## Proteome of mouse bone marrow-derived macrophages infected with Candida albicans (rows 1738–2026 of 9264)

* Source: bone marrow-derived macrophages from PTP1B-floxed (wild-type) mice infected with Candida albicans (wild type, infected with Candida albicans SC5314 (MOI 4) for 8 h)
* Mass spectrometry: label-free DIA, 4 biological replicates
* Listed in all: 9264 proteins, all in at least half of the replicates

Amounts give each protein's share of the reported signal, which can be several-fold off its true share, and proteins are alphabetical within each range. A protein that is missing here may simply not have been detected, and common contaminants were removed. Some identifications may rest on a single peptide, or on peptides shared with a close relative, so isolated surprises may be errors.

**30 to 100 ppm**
* Very long-chain specific acyl-CoA dehydrogenase, mitochondrial (Acadvl) from Mus musculus
* Golgi resident protein GCP60 (Acbd3) from Mus musculus
* Apoptotic chromatin condensation inducer in the nucleus (Acin1) from Mus musculus
* Low molecular weight phosphotyrosine protein phosphatase (Acp1) from Mus musculus
* ADP-ribosylhydrolase ARH1 (Adprh) from Mus musculus
* Aldehyde dehydrogenase family 16 member A1 (Aldh16a1) from Mus musculus
* Aldehyde dehydrogenase family 3 member A2 (Aldh3a2) from Mus musculus
* Agglutinin-like protein 1 (ALS1) from Candida albicans
* AMP deaminase 3 (Ampd3) from Mus musculus
* Adenine phosphoribosyltransferase (APT1) from Candida albicans
* D-arabinitol 2-dehydrogenase [ribulose-forming] (ARD) from Candida albicans
* ADP-ribosylation factor 5 (Arf5) from Mus musculus
* Rho GTPase-activating protein 30 (Arhgap30) from Mus musculus
* Phenylpyruvate decarboxylase (ARO10) from Candida albicans
* Asparagine synthetase [glutamine-hydrolyzing] (Asns) from Mus musculus
* Asr2p (ASR2) from Candida albicans
* F1F0 ATP synthase subunit i (ATP18) from Candida albicans
* ATPase inhibitor, mitochondrial (Atp5if1) from Mus musculus
* V-type proton ATPase subunit d 2 (Atp6v0d2) from Mus musculus
* Ataxin-2-like protein (Atxn2l) from Mus musculus
* Large proline-rich protein BAG6 (Bag6) from Mus musculus
* cAMP-dependent protein kinase regulatory subunit (BCY1) from Candida albicans
* Dual E2 ubiquitin-conjugating enzyme/E3 ubiquitin-protein ligase BIRC6 (Birc6) from Mus musculus
* Mitotic checkpoint protein BUB3 (Bub3) from Mus musculus
* Complement C1q subcomponent subunit B (C1qb) from Mus musculus
* Complement component 1 Q subcomponent-binding protein, mitochondrial (C1qbp) from Mus musculus
* C5a anaphylatoxin chemotactic receptor 1 (C5ar1) from Mus musculus
* Calcium/calmodulin-dependent protein kinase type 1 (Camk1) from Mus musculus
* Core-binding factor subunit beta (Cbfb) from Mus musculus
* Corticosteroid-binding protein (CBP1) from Candida albicans
* Chromobox protein homolog 3 (Cbx3) from Mus musculus
* Coiled-coil and C2 domain-containing protein 1A (Cc2d1a) from Mus musculus
* T-complex protein 1 subunit gamma (CCT3) from Candida albicans
* CD63 antigen (Cd63) from Mus musculus
* Septin CDC11 (CDC11) from Candida albicans
* FACT complex subunit SPT16 (CDC68) from Candida albicans
* Pleiotropic ABC efflux transporter of multiple drugs CDR1 (CDR1) from Candida albicans
* Cfl2p (CFL2) from Candida albicans
* H(+)/Cl(-) exchange transporter 7 (Clcn7) from Mus musculus
* Putative lipid scramblase CLPTM1 (Clptm1) from Mus musculus
* COP9 signalosome complex subunit 2 (Cops2) from Mus musculus
* Lambda-crystallin homolog (Cryl1) from Mus musculus
* Casein kinase II subunit alpha (Csnk2a1) from Mus musculus
* Cullin-1 (Cul1) from Mus musculus
* Cytochrome b5 type B (Cyb5b) from Mus musculus
* Peptidyl-prolyl cis-trans isomerase (CYP5) from Candida albicans
* Diacylglycerol lipase-beta (Daglb) from Mus musculus
* ATP-dependent RNA helicase DBP2 (DBP2) from Candida albicans
* ATP-dependent RNA helicase DHH1 (DHH1) from Candida albicans
* DnaJ homolog subfamily C member 3 (Dnajc3) from Mus musculus
* Dedicator of cytokinesis protein 11 (Dock11) from Mus musculus
* Dedicator of cytokinesis protein 7 (Dock7) from Mus musculus
* EH domain-binding protein 1-like protein 1 (Ehbp1l1) from Mus musculus
* Eukaryotic translation initiation factor 1 (Eif1) from Mus musculus
* Eukaryotic translation initiation factor 1A (Eif1a) from Mus musculus
* Eukaryotic translation initiation factor 4E (Eif4e) from Mus musculus
* Elf1p (ELF1) from Candida albicans
* Ectonucleoside triphosphate diphosphohydrolase 1 (Entpd1) from Mus musculus
* Epoxide hydrolase 1 (Ephx1) from Mus musculus
* Epidermal growth factor receptor substrate 15-like 1 (Eps15l1) from Mus musculus
* C-22 sterol desaturase ERG5 (ERG5) from Candida albicans
* ERO1-like protein alpha (Ero1a) from Mus musculus
* Exocyst complex component 4 (Exoc4) from Mus musculus
* fructose-bisphosphatase (FBP1) from Candida albicans
* Flap endonuclease 1 (Fen1) from Mus musculus
* Eukaryotic translation initiation factor 5B (FUN12) from Candida albicans
* Ras GTPase-activating protein-binding protein 2 (G3bp2) from Mus musculus
* Galactokinase (Galk1) from Mus musculus
* N-acetylgalactosamine-6-sulfatase (Galns) from Mus musculus
* N-acetylgalactosaminyltransferase 7 (Galnt7) from Mus musculus
* S-adenosylmethionine permease GAP4 (GAP4) from Candida albicans
* Glutamine amidotransferase-like class 1 domain-containing protein 3, mitochondrial (Gatd3) from Mus musculus
* GDP-L-fucose synthase (Gfus) from Mus musculus
* Glia maturation factor gamma (Gmfg) from Mus musculus
* Guanine nucleotide-binding protein G(i) subunit alpha-3 (Gnai3) from Mus musculus
* Glucosamine-6-phosphate deaminase 2 (Gnpda2) from Mus musculus
* E9Golgi autoantigen, golgin subfamily b, macrogolgin 1 (Golgb1) from Mus musculus
* Glycerol-3-phosphate dehydrogenase [NAD(+)] 2 (GPD2) from Candida albicans
* COP9 signalosome complex subunit 1 (Gps1) from Mus musculus
* Glutathione reductase, mitochondrial (Gsr) from Mus musculus
* Gvp36p (GVP36) from Candida albicans
* Histone H2A type 2-B (H2ac21) from Mus musculus
* GDH/6PGL endoplasmic bifunctional protein (H6pd) from Mus musculus
* Hydroxyacyl-coenzyme A dehydrogenase, mitochondrial (Hadh) from Mus musculus
* Histone deacetylase 1 (Hdac1) from Mus musculus
* Histidine biosynthesis trifunctional protein (HIS4) from Candida albicans
* Signal peptide peptidase (Hm13) from Mus musculus
* Heterogeneous nuclear ribonucleoprotein L-like (Hnrnpll) from Mus musculus
* Heterogeneous nuclear ribonucleoprotein U-like protein 1 (Hnrnpul1) from Mus musculus
* HCLS1-binding protein 3 (Hs1bp3) from Mus musculus
* Hsp70-binding protein 1 (Hspbp1) from Mus musculus
* histidine--tRNA ligase (HTS1) from Candida albicans
* Huntingtin (Htt) from Mus musculus
* Isoleucine--tRNA ligase, mitochondrial (Iars2) from Mus musculus
* A0A668Isocitrate dehydrogenase (Idh3b) from Mus musculus
* Interferon-induced protein with tetratricopeptide repeats 3 (Ifit3) from Mus musculus
* Ifr2p (IFR2) from Candida albicans
* Induced during hyphae development protein 1 (IHD1) from Candida albicans
* Interleukin enhancer-binding factor 2 (Ilf2) from Mus musculus
* Interleukin enhancer-binding factor 3 (Ilf3) from Mus musculus
* Acetolactate synthase regulatory subunit (ILV6) from Candida albicans
* Importin-4 (Ipo4) from Mus musculus
* Immunity-related GTPase family M protein 1 (Irgm1) from Mus musculus
* Intersectin-1 (Itsn1) from Mus musculus
* Jupiter microtubule associated homolog 2 (Jpt2) from Mus musculus
* KH domain-containing, RNA-binding, signal transduction-associated protein 1 (Khdrbs1) from Mus musculus
* Kinesin-like protein KIF1B (Kif1b) from Mus musculus
* Importin subunit alpha-7 (Kpna6) from Mus musculus
* GTPase KRas (Kras) from Mus musculus
* Ragulator complex protein LAMTOR1 (Lamtor1) from Mus musculus
* Ragulator complex protein LAMTOR2 (Lamtor2) from Mus musculus
* La-related protein 1 (Larp1) from Mus musculus
* Delta(14)-sterol reductase LBR (Lbr) from Mus musculus
* Mitochondrial proton/calcium exchanger protein (Letm1) from Mus musculus
* Lhp1p (LHP1) from Candida albicans
* Deoxyhypusine hydroxylase (LIA1) from Candida albicans
* LIM domain and actin-binding protein 1 (Lima1) from Mus musculus
* Lipoprotein lipase (Lpl) from Mus musculus
* Leucine-rich repeat and calponin homology domain-containing protein 4 (Lrch4) from Mus musculus
* Leucine-rich repeat-containing protein 47 (Lrrc47) from Mus musculus
* Lanosterol synthase (Lss) from Mus musculus
* Lymphocyte antigen 86 (Ly86) from Mus musculus
* Acyl-protein thioesterase 2 (Lypla2) from Mus musculus
* Alpha-aminoadipate reductase (LYS2) from Candida albicans
* Epididymis-specific alpha-mannosidase (Man2b2) from Mus musculus
* MAP7 domain-containing protein 1 (Map7d1) from Mus musculus
* Mitogen-activated protein kinase 14 (Mapk14) from Mus musculus
* NAD-dependent malic enzyme, mitochondrial (Me2) from Mus musculus
* Glutathione S-transferase 3, mitochondrial (Mgst3) from Mus musculus
* Mis12p (MIS12) from Candida albicans
* Proliferation marker protein Ki-67 (Mki67) from Mus musculus
* Malectin (Mlec) from Mus musculus
* Multiple drug resistance-associated protein-like transporter 1 (MLT1) from Candida albicans
* Small ribosomal subunit protein mS25 (Mrps25) from Mus musculus
* Ribosome assembly factor mrt4 (MRT4) from Candida albicans
* Metastasis-associated protein MTA2 (Mta2) from Mus musculus
* Gamma-soluble NSF attachment protein (Napg) from Mus musculus
* Non-classical export protein 102 (NCE102) from Candida albicans
* Serine/threonine-protein kinase Nek9 (Nek9) from Mus musculus
* Nucleolar protein 58 (Nop58) from Mus musculus
* Nucleolar protein 58 (NOP58) from Candida albicans
* Nuclear protein localization protein 4 homolog (Nploc4) from Mus musculus
* Neuropilin-1 (Nrp1) from Mus musculus
* NEDD8 ultimate buster 1 (Nub1) from Mus musculus
* NADH-ubiquinone oxidoreductase subunit NUO2 (NUO2) from Candida albicans
* Uncharacterized protein (NUO4) from Candida albicans
* B9Nucleoporin 205 (Nup205) from Mus musculus
* Nuclear transport factor 2 (Nutf2) from Mus musculus
* Dopey N-terminal domain-containing protein (orf19.10675) from Candida albicans
* DUF5353 domain-containing protein (orf19.10846) from Candida albicans
* DNA-directed RNA polymerase subunit beta (orf19.10857) from Candida albicans
* Dienelactone hydrolase domain-containing protein (orf19.12079) from Candida albicans
* cysteine--tRNA ligase (orf19.12397) from Candida albicans
* TOG domain-containing protein (orf19.12551) from Candida albicans
* Interferon-related developmental regulator N-terminal domain-containing protein (orf19.13623) from Candida albicans
* Protein YOP1 (orf19.2168.3) from Candida albicans
* ATP synthase F1 subunit epsilon (orf19.5201.1) from Candida albicans
* Importin subunit alpha (orf19.5682) from Candida albicans
* Uncharacterized protein (orf19.7085) from Candida albicans
* DIP1984 family protein (orf19.8334) from Candida albicans
* Glucosamine/galactosamine-6-phosphate isomerase domain-containing protein (orf19.8935) from Candida albicans
* Glucose-6-phosphate 1-epimerase (orf19.9501) from Candida albicans
* Oxidation resistance protein 1 (Oxr1) from Mus musculus
* Platelet-activating factor acetylhydrolase IB subunit alpha2 (Pafah1b2) from Mus musculus
* Dihydrolipoamide dehydrogenase-binding protein of pyruvate dehydrogenase complex (PDX1) from Candida albicans
* Pyridoxal-dependent decarboxylase domain-containing protein 1 (Pdxdc1) from Mus musculus
* 6-phosphofructo-2-kinase/fructose-2,6-bisphosphatase 4 (Pfkfb4) from Mus musculus
* Glycerol-3-phosphate phosphatase (Pgp) from Mus musculus
* Membrane-associated progesterone receptor component 1 (Pgrmc1) from Mus musculus
* Phosphatidylinositol 4-kinase type 2-alpha (Pi4k2a) from Mus musculus
* Putative phospholipase B-like 2 (Plbd2) from Mus musculus
* 5'-3' exonuclease PLD3 (Pld3) from Mus musculus
* Procollagen-lysine,2-oxoglutarate 5-dioxygenase 1 (Plod1) from Mus musculus
* Proliferating cell nuclear antigen (POL30) from Candida albicans
* Peptidyl-prolyl cis-trans isomerase D (Ppid) from Mus musculus
* Proteasome core particle subunit alpha 3 (PRE9) from Candida albicans
* Ribose-phosphate pyrophosphokinase 1 (Prps1) from Mus musculus
* Protein PRRC1 (Prrc1) from Mus musculus
* Proteasome assembly chaperone 2 (Psmg2) from Mus musculus
* Tyrosine-protein phosphatase non-receptor type 1 (Ptpn1) from Mus musculus
* Transcriptional activator protein Pur-alpha (Pura) from Mus musculus
* Cytochrome b-c1 complex subunit 8, mitochondrial (QCR8) from Candida albicans
* KH domain-containing RNA-binding protein QKI (Qki) from Mus musculus
* Rab11 family-interacting protein 5 (Rab11fip5) from Mus musculus
* Ras-related protein Rab-31 (Rab31) from Mus musculus
* Rab3 GTPase-activating protein non-catalytic subunit (Rab3gap2) from Mus musculus
* UV excision repair protein RAD23 homolog B (Rad23b) from Mus musculus
* Ras-related protein Ral-A (Rala) from Mus musculus
* Ras-related protein Rap-2b (Rap2b) from Mus musculus
* Ras-like protein 1 (RAS1) from Candida albicans
* Regulator of chromosome condensation (Rcc1) from Mus musculus
* 3,4-dihydroxy-2-butanone 4-phosphate synthase (RIB3) from Candida albicans
* Receptor-interacting serine/threonine-protein kinase 1 (Ripk1) from Mus musculus
* GTPase-activating protein (RNA1) from Candida albicans
* Ribonucleoside-diphosphate reductase (RNR1) from Candida albicans
* Rho-associated protein kinase 2 (Rock2) from Mus musculus
* DNA-directed RNA polymerase subunit (RPA190) from Candida albicans
* 26S proteasome regulatory subunit RPN1 (RPN1) from Candida albicans
* 26S proteasome regulatory subunit RPN2 (RPN2) from Candida albicans
* Proteasome regulatory particle lid subunit (RPN3) from Candida albicans
* DNA-directed RNA polymerase subunit (RPO21) from Candida albicans
* Small ribosomal subunit protein eS30 (RPS30) from Candida albicans
* Proteasome regulatory particle base subunit (RPT2) from Candida albicans
* Ras-related GTP-binding protein B (Rragb) from Mus musculus
* RNA transcription, translation and transport factor protein (RTRAF) from Mus musculus
* Protein RUFY3 (Rufy3) from Mus musculus
* RuvB-like helicase 1 (RVB1) from Candida albicans
* Protein S100-A13 (S100a13) from Mus musculus
* SAP domain-containing ribonucleoprotein (Sarnp) from Mus musculus
* Sec1 family domain-containing protein 1 (Scfd1) from Mus musculus
* Stromal cell-derived factor 2-like protein 1 (Sdf2l1) from Mus musculus
* Protein SEC13 homolog (Sec13) from Mus musculus
* Protein transport protein Sec61 subunit beta (Sec61b) from Mus musculus
* Protein-transporting protein (SEC63) from Candida albicans
* Septation protein 7 (SEP7) from Candida albicans
* Splicing factor 1 (Sf1) from Mus musculus
* Splicing factor 3A subunit 3 (Sf3a3) from Mus musculus
* SH3 domain-binding protein 1 (Sh3bp1) from Mus musculus
* SH3 domain-containing kinase-binding protein 1 (Sh3kbp1) from Mus musculus
* snoRNP complex protein (SIK1) from Candida albicans
* NAD-dependent protein deacetylase sirtuin-2 (Sirt2) from Mus musculus
* Type II HSP40 co-chaperone (SIS1) from Candida albicans
* S-phase kinase-associated protein 1 (Skp1) from Mus musculus
* Mitochondrial dicarboxylate carrier (Slc25a10) from Mus musculus
* Metal cation symporter ZIP8 (Slc39a8) from Mus musculus
* Large neutral amino acids transporter small subunit 2 (Slc7a8) from Mus musculus
* SWI/SNF complex subunit SMARCC2 (Smarcc2) from Mus musculus
* Structural maintenance of chromosomes protein 3 (Smc3) from Mus musculus
* Structural maintenance of chromosomes protein (SMC3) from Candida albicans
* Structural maintenance of chromosomes flexible hinge domain-containing protein 1 (Smchd1) from Mus musculus
* U1 small nuclear ribonucleoprotein A (Snrpa) from Mus musculus
* Small nuclear ribonucleoprotein Sm D1 (Snrpd1) from Mus musculus
* Superoxide dismutase (SOD2) from Candida albicans
* Sepiapterin reductase (Spr) from Mus musculus
* Signal recognition particle subunit SRP54 (Srp54) from Mus musculus
* Signal recognition particle subunit SRP68 (Srp68) from Mus musculus
* Serine/arginine-rich splicing factor 4 (Srsf4) from Mus musculus
* Serine/arginine-rich splicing factor 7 (Srsf7) from Mus musculus
* Signal-transducing adaptor protein 1 (Stap1) from Mus musculus
* Signal transducer and activator of transcription 3 (Stat3) from Mus musculus
* Serine/threonine-protein kinase 3 (Stk3) from Mus musculus
* Dolichyl-diphosphooligosaccharide--protein glycosyltransferase subunit STT3B (Stt3b) from Mus musculus
* Syntaxin-binding protein 3 (Stxbp3) from Mus musculus
* Syntaxin-binding protein 5 (Stxbp5) from Mus musculus
* Activated RNA polymerase II transcriptional coactivator p15 (Sub1) from Mus musculus
* Succinate--CoA ligase [ADP/GDP-forming] subunit alpha, mitochondrial (Suclg1) from Mus musculus
* Eukaryotic peptide chain release factor GTP-binding subunit (SUP35) from Candida albicans
* FACT complex subunit SPT16 (Supt16h) from Mus musculus
* Transcription elongation factor SPT5 (Supt5h) from Mus musculus
* Transcription elongation factor SPT6 (Supt6h) from Mus musculus
* Q3TATA-binding protein-associated factor 2N (Taf15) from Mus musculus
* Antigen peptide transporter 1 (Tap1) from Mus musculus
* Antigen peptide transporter 2 (Tap2) from Mus musculus
* TBC1 domain family member 15 (Tbc1d15) from Mus musculus
* Tubulin-folding cofactor B (Tbcb) from Mus musculus
* Treacle protein (Tcof1) from Mus musculus
* T-complex protein 1 subunit alpha (TCP1) from Candida albicans
* Q9Z1TFG protein (Tfg) from Mus musculus
* Thimet oligopeptidase (Thop1) from Mus musculus
* Thyroid hormone receptor-associated protein 3 (Thrap3) from Mus musculus
* Eukaryotic translation initiation factor 4E (TIF45) from Candida albicans
* Translation initiation factor eIF5 (TIF5) from Candida albicans
* Mitochondrial import inner membrane translocase subunit TIM44 (TIM44) from Candida albicans
* Transketolase-like protein 2 (Tktl2) from Mus musculus
* Toll-like receptor 2 (Tlr2) from Mus musculus
* Transmembrane 9 superfamily member 4 (Tm9sf4) from Mus musculus
* Transmembrane protein 106A (Tmem106a) from Mus musculus
* Mitochondrial import receptor subunit TOM40 homolog (Tomm40) from Mus musculus
* Protein phosphatase 2A structural subunit (TPD3) from Candida albicans
* Trafficking protein particle complex subunit 11 (Trappc11) from Mus musculus
* A0A286Trafficking protein particle complex 8 (Trappc8) from Mus musculus
* E3 ubiquitin/ISG15 ligase TRIM25 (Trim25) from Mus musculus
* Tripartite motif-containing protein 59 (Trim59) from Mus musculus
* E3 ubiquitin-protein ligase TRIP12 (Trip12) from Mus musculus
* Tubulin--tyrosine ligase-like protein 12 (Ttll12) from Mus musculus
* Tubulin alpha chain-like 3 (Tubal3) from Mus musculus
* Thioredoxin domain-containing protein 17 (Txndc17) from Mus musculus
* Thioredoxin domain-containing protein 5 (Txndc5) from Mus musculus
* Tyrosine--tRNA ligase (TYS1) from Candida albicans
* E2 ubiquitin-conjugating protein (UBC4) from Candida albicans
* UBX domain-containing protein 1 (Ubxn1) from Mus musculus
* Ubiquitin carboxyl-terminal hydrolase isozyme L3 (Uchl3) from Mus musculus
* Ubiquitin carboxyl-terminal hydrolase isozyme L5 (Uchl5) from Mus musculus
* Ubiquitin carboxyl-terminal hydrolase 15 (Usp15) from Mus musculus
* Ubiquitin carboxyl-terminal hydrolase 7 (Usp7) from Mus musculus
* Vacuolar protein sorting-associated protein 33A (Vps33a) from Mus musculus
* WD repeat-containing protein 43 (Wdr43) from Mus musculus
* Exportin-5 (Xpo5) from Mus musculus
* Yim1p (YIM1) from Candida albicans